# OPA1 – Dynamin-like 120 kDa protein, form S1 in Bos taurus

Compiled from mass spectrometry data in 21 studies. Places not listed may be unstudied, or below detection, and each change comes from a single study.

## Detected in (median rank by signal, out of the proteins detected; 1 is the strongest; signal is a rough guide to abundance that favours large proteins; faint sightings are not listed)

embryo — rank 3 of 1700 (1 study)
4-6 cell embryo — rank 5 of 1600 (1 study)
8-12 cell embryo — rank 5 of 1600 (1 study)
blastocyst — rank 72 of 2200 (2 studies, 20 to 120)
oocytes — rank 54 of 700 (2 studies, 20 to 88)
arcuate nucleus — rank 180 of 4300 (1 study)
kidney — rank 250 of 5200 (1 study)
granulosa cells — rank 480 of 4100 (1 study)
cerebral cortex — rank 300 of 1200 (1 study)
anterior pituitary — rank 620 of 3800 (1 study)
testis — rank 680 of 4400 (1 study)
sperm — rank 720 of 2000 (2 studies, 660 to 770)
MDBK cells — rank 980 of 3100 (1 study)
MDBK cells (Bos taurus with Caprine alphaherpesvirus 1) — rank 1000 of 3100 (1 study)
rumen epithelium — rank 1200 of 3000 (1 study)
myoblasts — rank 1600 of 4800 (1 study)
cumulus cells — rank 1100 of 2100 (1 study)
endometrial epithelial cells — rank 1100 of 1700 (1 study)
corpus luteum — rank 1100 of 1700 (1 study)
peripheral blood lymphocytes — rank 1300 of 1900 (1 study)

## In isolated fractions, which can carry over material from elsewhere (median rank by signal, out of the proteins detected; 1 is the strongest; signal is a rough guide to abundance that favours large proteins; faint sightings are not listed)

heart, mitochondria — rank 460 of 3500 (1 study)

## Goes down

pools of 4 in vivo-developed embryos from Holstein donor cows | blastocyst vs 8-12 cell stage | 2.1x (n=4)